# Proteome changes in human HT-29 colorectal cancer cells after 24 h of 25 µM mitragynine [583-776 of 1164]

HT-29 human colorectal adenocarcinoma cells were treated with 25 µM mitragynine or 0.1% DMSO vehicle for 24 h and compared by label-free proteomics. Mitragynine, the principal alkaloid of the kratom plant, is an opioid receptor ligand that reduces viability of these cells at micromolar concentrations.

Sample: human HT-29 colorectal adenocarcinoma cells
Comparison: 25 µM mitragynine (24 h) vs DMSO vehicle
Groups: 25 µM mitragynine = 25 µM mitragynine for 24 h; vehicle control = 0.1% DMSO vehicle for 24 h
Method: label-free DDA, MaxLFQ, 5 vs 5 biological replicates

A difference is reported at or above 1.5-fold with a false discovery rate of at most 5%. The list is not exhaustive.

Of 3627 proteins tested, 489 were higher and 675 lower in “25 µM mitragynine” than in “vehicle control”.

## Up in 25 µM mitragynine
gene	protein	factor	consistent replicates
MED25	Mediator of RNA polymerase II transcription subunit 25	1.7-fold	4/4
EXOSC3	Exosome complex component RRP40	1.7-fold	5/5
RCN1	Reticulocalbin-1	1.7-fold	5/5
NFXL1	NF-X1-type zinc finger protein NFXL1	1.7-fold	5/5
CARS1	Cysteine--tRNA ligase, cytoplasmic	1.7-fold	5/5
NUDT4	Diphosphoinositol polyphosphate phosphohydrolase 2	1.7-fold	5/5
MYH14	Myosin-14	1.7-fold	5/5
TRAF2	TNF receptor-associated factor 2	1.7-fold	5/5
ASPSCR1	Tether containing UBX domain for GLUT4	1.7-fold	5/5
ITPR2	Inositol 1,4,5-trisphosphate-gated calcium channel ITPR2	1.7-fold	5/5
GMPPB	Mannose-1-phosphate guanylyltransferase catalytic subunit beta	1.7-fold	5/5
PPIG	Peptidyl-prolyl cis-trans isomerase G	1.7-fold	5/5
ARL6IP4	ADP-ribosylation factor-like protein 6-interacting protein 4	1.7-fold	5/5
RBM28	RNA-binding protein 28	1.7-fold	5/5
MSH3	DNA mismatch repair protein Msh3	1.7-fold	5/5
PARP12	Protein mono-ADP-ribosyltransferase PARP12	1.7-fold	5/5
TMC6	Transmembrane channel-like protein 6	1.7-fold	5/5
SMAD3	Mothers against decapentaplegic homolog 3	1.7-fold	5/5
POF1B	Protein POF1B	1.7-fold	5/5
CC2D1B	Coiled-coil and C2 domain-containing protein 1B	1.7-fold	5/5
PRDX1	Peroxiredoxin-1	1.7-fold	5/5
RUFY1	RUN and FYVE domain-containing protein 1	1.7-fold	5/5
PRDM2	PR domain zinc finger protein 2	1.7-fold	5/5
RPL17	Large ribosomal subunit protein uL22	1.7-fold	5/5
ZNF800	Zinc finger protein 800	1.7-fold	5/5
EFHD2	EF-hand domain-containing protein D2	1.7-fold	5/5
GALE	UDP-glucose 4-epimerase	1.7-fold	5/5
CWC25	Pre-mRNA-splicing factor CWC25 homolog	1.7-fold	5/5
SMARCC2	SWI/SNF complex subunit SMARCC2	1.7-fold	5/5
ANP32E	Acidic leucine-rich nuclear phosphoprotein 32 family member E	1.7-fold	5/5
DENND4C	DENN domain-containing protein 4C	1.7-fold	5/5
ACTR1A	Alpha-centractin	1.7-fold	5/5
COMT	Catechol O-methyltransferase	1.7-fold	5/5
HOXB6	Homeobox protein Hox-B6	1.7-fold	5/5
AASDHPPT	L-aminoadipate-semialdehyde dehydrogenase-phosphopantetheinyl transferase	1.7-fold	5/5
DSTN	Destrin	1.7-fold	5/5
NOSIP	Nitric oxide synthase-interacting protein	1.7-fold	5/5
APP	Amyloid-beta precursor protein	1.7-fold	5/5
POGZ	Pogo transposable element with ZNF domain	1.7-fold	5/5
BANP	Protein BANP	1.7-fold	5/5
BTF3L4	Transcription factor BTF3 homolog 4	1.7-fold	5/5
TMSB4X	Thymosin beta-4	1.7-fold	5/5
POU2F3	POU domain, class 2, transcription factor 3	1.7-fold	5/5
RBM34	RNA-binding protein 34	1.7-fold	5/5
TXLNA	Alpha-taxilin	1.7-fold	5/5
YTHDC2	3'-5' RNA helicase YTHDC2	1.7-fold	3/3
Q59GW5	E3 ubiquitin/ISG15 ligase TRIM25	1.7-fold	5/5
CKB	Creatine kinase B-type	1.7-fold	5/5
DNTTIP2	Deoxynucleotidyltransferase terminal-interacting protein 2	1.7-fold	5/5
APPL1	DCC-interacting protein 13-alpha	1.7-fold	5/5
MBD2	Methyl-CpG-binding domain protein 2	1.7-fold	5/5
ARHGDIA	Rho GDP-dissociation inhibitor 1	1.7-fold	5/5
CEMIP	Cell migration-inducing and hyaluronan-binding protein	1.7-fold	5/5
UBE2M	NEDD8-conjugating enzyme Ubc12	1.7-fold	5/5
GOLM1	Golgi membrane protein 1	1.7-fold	5/5
SNX27	Sorting nexin-27	1.7-fold	5/5
A5Y5A3	PC1/MRPS28 fusion protein	1.7-fold	5/5
USP8	Ubiquitin carboxyl-terminal hydrolase 8	1.7-fold	5/5
SFPQ	Splicing factor, proline- and glutamine-rich	1.7-fold	5/5
AHCTF1	Protein ELYS	1.6-fold	5/5
PAFAH1B2	Platelet-activating factor acetylhydrolase IB subunit alpha2	1.6-fold	5/5
FUS	RNA-binding protein FUS	1.6-fold	5/5
KPNA1	Importin subunit alpha-5	1.6-fold	5/5
ZNF616	Zinc finger protein 616	1.6-fold	5/5
PCYT2	Ethanolamine-phosphate cytidylyltransferase	1.6-fold	5/5
GARS1	Glycine--tRNA ligase	1.6-fold	5/5
CASP7	Caspase-7	1.6-fold	5/5
UCHL3	Ubiquitin carboxyl-terminal hydrolase isozyme L3	1.6-fold	5/5
ESD	S-formylglutathione hydrolase	1.6-fold	5/5
RPL36A	Large ribosomal subunit protein eL42	1.6-fold	5/5
YARS1	Tyrosine--tRNA ligase, cytoplasmic	1.6-fold	5/5
PIP4K2A	Phosphatidylinositol 5-phosphate 4-kinase type-2 alpha	1.6-fold	5/5
ZMYND8	MYND-type zinc finger-containing chromatin reader ZMYND8	1.6-fold	5/5
DIPK2A	Divergent protein kinase domain 2A	1.6-fold	4/4
RSL24D1	Probable ribosome biogenesis protein RLP24	1.6-fold	5/5
PTPN11	Tyrosine-protein phosphatase non-receptor type 11	1.6-fold	5/5
TPM3	Tropomyosin alpha-3 chain	1.6-fold	5/5
RANBP1	Ran-specific GTPase-activating protein	1.6-fold	5/5
AKR1C3	Aldo-keto reductase family 1 member C3	1.6-fold	5/5
FLII	Protein flightless-1 homolog	1.6-fold	5/5
AKR1C2	Aldo-keto reductase family 1 member C2	1.6-fold	5/5
YWHAB	14-3-3 protein beta/alpha	1.6-fold	5/5
WDR46	WD repeat-containing protein 46	1.6-fold	5/5
EIF3J	Eukaryotic translation initiation factor 3 subunit J	1.6-fold	5/5
MYO18A	Unconventional myosin-XVIIIa	1.6-fold	5/5
SART3	Spliceosome associated factor 3, U4/U6 recycling protein	1.6-fold	5/5
IGF2BP3	Insulin-like growth factor 2 mRNA-binding protein 3	1.6-fold	5/5
RPL19	Large ribosomal subunit protein eL19	1.6-fold	5/5
EMC6	ER membrane protein complex subunit 6	1.6-fold	5/5
ZNF787	Zinc finger protein 787	1.6-fold	5/5
DCTN1	Dynactin subunit 1	1.6-fold	5/5
TERF2IP	Telomeric repeat-binding factor 2-interacting protein 1	1.6-fold	5/5
EPRS1	Bifunctional glutamate/proline--tRNA ligase	1.6-fold	5/5
SEPTIN10	Septin-10	1.6-fold	5/5
RPL18	Large ribosomal subunit protein eL18	1.6-fold	5/5
EZH2	Histone-lysine N-methyltransferase EZH2	1.6-fold	5/5
TFG	Protein TFG	1.6-fold	5/5

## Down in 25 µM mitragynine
gene name	description	factor	consistent replicates
RBM8A	RNA-binding protein 8A	2-fold	5/5
SLC12A2	Solute carrier family 12 member 2	2-fold	5/5
HADHA	Trifunctional enzyme subunit alpha, mitochondrial	2-fold	5/5
TCIRG1	V-type proton ATPase 116 kDa subunit a 3	2-fold	5/5
ERMP1	Endoplasmic reticulum metallopeptidase 1	2-fold	5/5
CCDC12	Coiled-coil domain-containing protein 12	2-fold	5/5
SLC25A24	Mitochondrial adenyl nucleotide antiporter SLC25A24	2-fold	5/5
PECR	Peroxisomal trans-2-enoyl-CoA reductase	2-fold	5/5
RAB10	Ras-related protein Rab-10	2-fold	5/5
TMEM120A	Transmembrane protein 120A	2-fold	5/5
EMC10	ER membrane protein complex subunit 10	2-fold	5/5
RAB3D	Ras-related protein Rab-3D	2-fold	5/5
NDUFAF6	NADH dehydrogenase (ubiquinone) complex I, assembly factor 6	2-fold	5/5
MOGS	Mannosyl-oligosaccharide glucosidase	2-fold	5/5
UTP15	U3 small nucleolar RNA-associated protein 15 homolog	2-fold	5/5
MLYCD	Malonyl-CoA decarboxylase, mitochondrial	2-fold	5/5
BST2	Bone marrow stromal antigen 2	2-fold	5/5
FLOT1	Flotillin-1	2-fold	5/5
NDUFA13	NADH dehydrogenase [ubiquinone] 1 alpha subcomplex subunit 13	1.9-fold	5/5
HSD17B2	17-beta-hydroxysteroid dehydrogenase type 2	1.9-fold	5/5
DHX35	Probable ATP-dependent RNA helicase DHX35	1.9-fold	4/4
TMX2	Thioredoxin-related transmembrane protein 2	1.9-fold	5/5
SPCS2	Signal peptidase complex subunit 2	1.9-fold	5/5
SCAMP1	Secretory carrier-associated membrane protein 1	1.9-fold	5/5
RTN3	Reticulon-3	1.9-fold	5/5
UGT1A6	UDP-glucuronosyltransferase 1A6	1.9-fold	5/5
RHOA	Transforming protein RhoA	1.9-fold	5/5
CLN6	Ceroid-lipofuscinosis neuronal protein 6	1.9-fold	5/5
BCAP31	B-cell receptor-associated protein 31	1.9-fold	5/5
ANXA2	Annexin A2	1.9-fold	5/5
AGPAT2	1-acyl-sn-glycerol-3-phosphate acyltransferase beta	1.9-fold	5/5
SPNS1	Protein spinster homolog 1	1.9-fold	5/5
NIPSNAP2	Protein NipSnap homolog 2	1.9-fold	5/5
BAK1	Bcl-2 homologous antagonist/killer	1.9-fold	5/5
NUP210	Nuclear pore membrane glycoprotein 210	1.9-fold	5/5
SRSF2	Serine/arginine-rich splicing factor 2	1.9-fold	5/5
CEPT1	Choline/ethanolaminephosphotransferase 1	1.9-fold	5/5
MCU	Calcium uniporter protein, mitochondrial	1.9-fold	5/5
SF3B3	Splicing factor 3B subunit 3	1.9-fold	5/5
RAB2A	Ras-related protein Rab-2A	1.9-fold	5/5
ATAD3B	ATPase family AAA domain-containing protein 3B	1.9-fold	5/5
FDFT1	Squalene synthase	1.9-fold	5/5
ATAD1	Outer mitochondrial transmembrane helix translocase	1.9-fold	5/5
ALG5	Dolichyl-phosphate beta-glucosyltransferase	1.9-fold	5/5
MAGT1	Dolichyl-diphosphooligosaccharide--protein glycosyltransferase subunit MAGT1	1.9-fold	5/5
FAM162A	Protein FAM162A	1.9-fold	5/5
LETM1	Mitochondrial proton/calcium exchanger protein	1.9-fold	5/5
CHD3	Chromodomain-helicase-DNA-binding protein 3	1.9-fold	5/5
SLC16A3	Monocarboxylate transporter 4	1.9-fold	5/5
MRPL48	Large ribosomal subunit protein mL48	1.9-fold	5/5
SGPL1	Sphingosine-1-phosphate lyase 1	1.9-fold	5/5
VPS45	Vacuolar protein sorting-associated protein 45	1.9-fold	5/5
MT-ND4	NADH-ubiquinone oxidoreductase chain 4	1.9-fold	5/5
Q5U071	High mobility group protein B2	1.9-fold	5/5
MRPL41	Large ribosomal subunit protein mL41	1.9-fold	5/5
NUDT21	Cleavage and polyadenylation specificity factor subunit 5	1.9-fold	5/5
FAR1	Fatty acyl-CoA reductase 1	1.9-fold	5/5
MICU2	Calcium uptake protein 2, mitochondrial	1.9-fold	5/5
PEBP1	Phosphatidylethanolamine-binding protein 1	1.9-fold	5/5
MT-ND1	NADH-ubiquinone oxidoreductase chain 1	1.9-fold	5/5
CYFIP1	Cytoplasmic FMR1-interacting protein 1	1.9-fold	5/5
HADH	Hydroxyacyl-coenzyme A dehydrogenase, mitochondrial	1.9-fold	5/5
RAB5C	Ras-related protein Rab-5C	1.9-fold	5/5
ACSL3	Fatty acid CoA ligase Acsl3	1.8-fold	5/5
MTX2	Metaxin-2	1.8-fold	5/5
AP2A2	AP-2 complex subunit alpha-2	1.8-fold	4/4
PIN4	Peptidyl-prolyl cis-trans isomerase NIMA-interacting 4	1.8-fold	5/5
PIGS	GPI-anchor transamidase component PIGS	1.8-fold	5/5
RAB6A	Ras-related protein Rab-6A	1.8-fold	5/5
IRF6	Interferon regulatory factor 6	1.8-fold	5/5
EPHX1	Epoxide hydrolase 1	1.8-fold	5/5
KIAA1033	KIAA1033 protein	1.8-fold	5/5
M6PR	Cation-dependent mannose-6-phosphate receptor	1.8-fold	5/5
CYBA	Cytochrome b-245 light chain	1.8-fold	5/5
HSPE1	10 kDa heat shock protein, mitochondrial	1.8-fold	5/5
NIPSNAP1	Protein NipSnap homolog 1	1.8-fold	5/5
VDAC3	Non-selective voltage-gated ion channel VDAC3	1.8-fold	5/5
NDUFAF3	NADH dehydrogenase [ubiquinone] 1 alpha subcomplex assembly factor 3	1.8-fold	5/5
CYB5R3	NADH-cytochrome b5 reductase 3	1.8-fold	5/5
CORO7	Coronin-7	1.8-fold	5/5
RPN1	Dolichyl-diphosphooligosaccharide--protein glycosyltransferase subunit 1	1.8-fold	5/5
TAP1	Antigen peptide transporter 1	1.8-fold	5/5
GBA2	Non-lysosomal glucosylceramidase	1.8-fold	2/2
ME2	NAD-dependent malic enzyme, mitochondrial	1.8-fold	5/5
LSS	Lanosterol synthase	1.8-fold	5/5
ATP1A1	Sodium/potassium-transporting ATPase subunit alpha-1	1.8-fold	5/5
NOL11	Nucleolar protein 11	1.8-fold	5/5
WLS	Protein wntless homolog	1.8-fold	5/5
OCIAD2	OCIA domain-containing protein 2	1.8-fold	5/5
GBA1	Lysosomal acid glucosylceramidase	1.8-fold	5/5
NDUFB3	NADH dehydrogenase [ubiquinone] 1 beta subcomplex subunit 3	1.8-fold	5/5
CYB5R1	NADH-cytochrome b5 reductase 1	1.8-fold	5/5
ALG11	GDP-Man:Man(3)GlcNAc(2)-PP-Dol alpha-1,2-mannosyltransferase	1.8-fold	5/5
KDSR	3-ketodihydrosphingosine reductase	1.8-fold	5/5
KNTC1	Kinetochore-associated protein 1	1.8-fold	5/5
ABCC4	ATP-binding cassette sub-family C member 4	1.8-fold	5/5
COQ6	Ubiquinone biosynthesis monooxygenase COQ6, mitochondrial	1.8-fold	5/5